Title: PAP7 – Purple acid phosphatase 7, Arabidopsis thaliana

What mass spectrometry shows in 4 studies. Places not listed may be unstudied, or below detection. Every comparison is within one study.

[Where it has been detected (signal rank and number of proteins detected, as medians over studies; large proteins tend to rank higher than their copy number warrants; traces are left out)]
root — #3000 of 6600 (3 studies, 750 to 3600)

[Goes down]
roots of 14-day-old Arabidopsis thaliana seedlings grown on MS Gelzan plates | proUBQ10::sfGFP-MfnG (OMY-producing) vs wild type | 2.6× (n=3)

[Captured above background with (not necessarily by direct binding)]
streptavidin pull-downs from 7-day-old Arabidopsis thaliana seedlings expressing TurboID-Venus-ROP6 vs streptavidin pull-downs from 7-day-old Arabidopsis thaliana seedlings expressing TurboID-YFP | TurboID-ROP6 pull-down vs TurboID-YFP alone, both mock-treated | 5× (n=3)